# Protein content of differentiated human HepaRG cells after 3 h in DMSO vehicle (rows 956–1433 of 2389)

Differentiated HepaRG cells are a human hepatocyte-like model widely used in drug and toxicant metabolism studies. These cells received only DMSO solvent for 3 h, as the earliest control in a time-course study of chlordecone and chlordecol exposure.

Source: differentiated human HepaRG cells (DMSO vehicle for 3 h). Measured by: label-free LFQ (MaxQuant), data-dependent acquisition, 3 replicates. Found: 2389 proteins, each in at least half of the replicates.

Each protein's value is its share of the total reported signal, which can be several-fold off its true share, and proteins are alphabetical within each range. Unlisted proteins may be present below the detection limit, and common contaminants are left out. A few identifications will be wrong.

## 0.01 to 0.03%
A1CF; AARS1; AASDH; ABCE1; ACAD9; ACSF2; ACSL3; ACSM3; ADH1C; ADK; AGL; AGT; AHCYL1; ANP32B; AP1B1; AP2A1; AP2M1; APOL2; APOO; ARF4; ARL6IP5.
ARL8B; ARMC1; ARPC2; ARPC4; ARSA; ATL3; ATP6V1B2; ATP6V1E1; ATP6V1G1; BAG3; BANF1; BCKDK; BCL2L13; BDH1; BLVRA; BPNT1; C3; CACYBP; CALD1; CAMK2D; CAND1.
CAPRIN1; CASP8; CAST; CBS; CCS; CD99; CDA; CERS2; CHDH; CLNS1A; CNPY2; COA6; COMT; COPB1; COPB2; COPE; COX17; CPQ; CRIP2; CRYL1; CRYM.
CSE1L; CTH; CTNNA1; CTNNB1; CTNND1; CYCS; CYFIP1; CYP2A6; CYP4F3; CYP51A1; DARS1; DARS2; DCTN2; DDB1; DDC; DDRGK1; DDX17; DDX39B/DDX39A; DDX3X; DDX5; DHTKD1.
DIABLO; DMGDH; DNAJA3; DNAJB11; DNPEP; DUSP3; DYNC1I2; DYNLL2; ECHDC1; EDF1; EIF3B; EIF3C/EIF3CL; EIF3F; EIF3H; EIF3K; EIF4A2; EIF4E; EIF4G1; EIF5; ELOB; ENOPH1.
EPS8L2; ERGIC1; ERH; ERLIN2; ESYT1; EZHIP; FAM114A1; FAN1; FARSA; FDX1; FMO5; FN3K; FTH1; FUCA2; GALM; GALNT2; GALT; GART; GCKR; GCN1; GCSH.
GDI1; GFM1; GFUS; GGCT; GLDC; GLOD4; GLRX3; GMFB; GNG12; GSPT1; GSTM1; GUK1; H4C1; HACD3; HACL1; HDDC3; HDHD2; HEXA; HKDC1; HMOX2; HNRNPA3.
HNRNPUL1; HPCAL1; HPRT1; HSD17B8; HSPA4L; HSPB8; ILF3; ILK; ISOC1; ITGA3; KARS1; KHDRBS1; KIF5B; KPNB1; KTN1; LAMTOR1; LAMTOR3; LIN7C; LPP; LRRC47; LSM3.
LSM7; LSM8; LYPLA1; LYPLA2; LYPLAL1; MAIP1; MAP2; MAPRE1; MARS2; MAT2A; MECR; MLEC; MLYCD; MMAA; MME; MOGS; MPC1; MRPL15; MRPL3; MRPL45; MRPL50.
MRPL51; MRPS14; MRPS16; MRPS22; MRPS28; MRPS35; MRPS6; MT-ATP8; MTAP; MTDH; MTHFS; MYG1; MYO1B; MYO1C; NACA; NAP1L4; NAPA; NAPRT; NDRG2; NDUFA1; NDUFA12.
NDUFA3; NDUFB9; NDUFC2/NDUFC2-KCTD14; NDUFS3; NDUFS5; NDUFV2; NFS1; NIPSNAP2; NIT1; NPEPPS; NRAS/KRAS/HRAS; NSF; NT5DC1; NUCB2; NUCKS1; NUDT2; NUDT21; NUDT9; OGDHL; OPA1; OPLAH.
OSBP; PABPC4; PACSIN2; PALLD; PCNA; PDCD5; PDCD6; PDHX; PDIA5; PGLS; PGM3; PHGDH; PITPNB; PLPBP; PLS3; PMPCA; PMPCB; PMVK; PNP; PPM1A; PPP5C.
PPT1; PRCP; PRKACA; PRKAR1A; PROCR; PRPS2; PRXL2A; PSMB3; PSMB8; PSMC2; PSMD1; PSMD13; PSMD14; PSMD2; PSMD3; PTPN11; PYGB; QARS1; RAB14; RAB18; RAB1B.
RAB21; RAP1A; RDH11; RHOG; RMDN1; RPA3; RPE; RRAS2; RUVBL1; RUVBL2; S100A13; S100A8; SAMM50; SAR1A; SBDS; SDSL; SEC11A/SEC11B; SEC14L2; SEC61A1; SEL1L; SEPTIN10.
SERPINB6; SERPINH1; SF1; SIRT3; SKP1; SLC3A2; SMIM20; SMS; SNRPD1; SNRPD2; SNRPD3; SNRPF; SNRPG/SNRPGP15; SNRPN/SNRPB; SNX3; SNX6; SPRYD4; SPTAN1; SPTBN1; SRSF5; SRSF7.
SRXN1; SSR3; STEAP3; SYNCRIP; SYNJ2; SYNJ2BP; TARDBP; TM7SF2; TM9SF3; TOLLIP; TOMM22; TOMM6; TPM1; TRIM25; TSN; TSTD1; TTLL12; TXNL1; TXNRD2; TYMP; U2AF1.
UBA5; UBA6; UBE2D2/UBE2D3/UBE2D4/…; UBE2M; UBQLN1/UBQLN4; UBXN1; UFM1; UGGT1; UGT2B7; UPB1; UROD; USO1; USP14; USP5; VAMP3/VAMP2; VAPB; VPS35.

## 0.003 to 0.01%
ABCD3; ABCF1; ABHD11; ACTBL2; AGK; ARL3; ASAH1; ATAD1; ATP6V1H; AZGP1; BAG2; BHMT2; CARS1; CCAR2; CDK5; CDK5RAP3; CLPP; COX20; CSNK2A1/CSNK2A3; CUTA; CYP2E1; DDX19A/DDX19B; DNAJB1; EHD4; EPDR1; ERO1A; ESYT2; ETNK2; FAM136A.
FAM3C; FECH; FKBP1A; FKBP4; GBP2; GET3; GLRX5; GLS; GNS; GPD2; GYS1; H1-0; H3C1/H3-4; HEBP1; HNRNPL; HSD17B11; HYPK; IL18; ITGA1; L2HGDH; LGALS3BP; LRP1; LUC7L2; MACROD1; MAN2B1; MAP2K1; MCAT; MCTS1; MIX23.
MND1; MPI; MRPL2; MRPL4; MRPL41; MTX2; MVD; MYH10; MYH14; NADK2; NAXD; NDUFA9; NDUFAF3; NDUFAF4; NDUFS4; NLN; NMT1; NOMO2/NOMO3/NOMO1; NUDT16; PARP1; PARVA; PEF1; PFDN2; PLCXD3; PMM2; POLDIP2; PON1; PON3; PPP1R7.
PREB; PRKAA1; PRKDC; PSMD12; PSMD5; PURA; RAP1GDS1; RBKS; RO60; RRAS; RTN4IP1; SCD; SCFD1; SHTN1; SKIC8; SLC25A18; SLC39A14; SNRPC; SNX2; SRP68; SRPRA; SRRM2; SRSF6; STUB1; TARS1; TES; TMEM192; TOM1; TOMM40.
TPD52; TPM4; TTC38; UQCC2; VAT1; VBP1; VKORC1; XDH; YARS1.